Sphingomyelin phosphodiesterase 4 (SMPD4), Canis lupus

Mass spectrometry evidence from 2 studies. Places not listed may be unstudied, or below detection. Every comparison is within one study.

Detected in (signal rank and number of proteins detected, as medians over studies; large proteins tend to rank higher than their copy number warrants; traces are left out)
endothelial colony-forming cells; rank 2300 of 7200 (1 study)

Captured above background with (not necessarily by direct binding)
claudin 10b pull-down vs GFP alone [anti-GFP pull-downs from MDCK-C7 cells expressing tagged human claudins or GFP]: 3.9-fold (n=4)
claudin 11 pull-down vs GFP alone [anti-GFP pull-downs from MDCK-C7 cells expressing tagged human claudins or GFP]: 2-fold (n=4)
claudin 12 pull-down vs GFP alone [anti-GFP pull-downs from MDCK-C7 cells expressing tagged human claudins or GFP]: 3.5-fold (n=4)
claudin 5 pull-down vs GFP alone [anti-GFP pull-downs from MDCK-C7 cells expressing tagged human claudins or GFP]: 2.8-fold (n=4)